**Cerebrospinal fluid proteins in adults with spinal muscular atrophy after 24 months of intrathecal nusinersen**

Adults with 5q-associated spinal muscular atrophy type 2 or 3 gave cerebrospinal fluid before starting nusinersen and again at the 10th intrathecal dose, about 24 months later. Nusinersen is an antisense oligonucleotide that changes splicing of the SMN2 gene so that it includes exon 7 and makes more full-length SMN protein, the protein missing in SMA. All samples from one patient were labelled in a single isobaric-tag (TMT) set, so each patient serves as their own control.

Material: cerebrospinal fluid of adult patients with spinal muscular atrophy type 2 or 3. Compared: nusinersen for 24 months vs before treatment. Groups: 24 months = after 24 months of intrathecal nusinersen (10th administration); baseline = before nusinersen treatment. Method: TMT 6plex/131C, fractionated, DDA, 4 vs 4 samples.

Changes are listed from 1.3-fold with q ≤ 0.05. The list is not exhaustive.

Of 1242 proteins compared, none was higher and 1 lower in “24 months” than in “baseline”.

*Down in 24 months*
- CBLN1; 1.6-fold

Cerebellin-1 is lower after two years of treatment. It is a secreted synaptic organizer made mainly by neurons, best known for linking presynaptic neurexins to postsynaptic glutamate receptor delta-2 in the cerebellum. Baseline levels differed considerably between patients, so the change is clearer within each patient than across the group.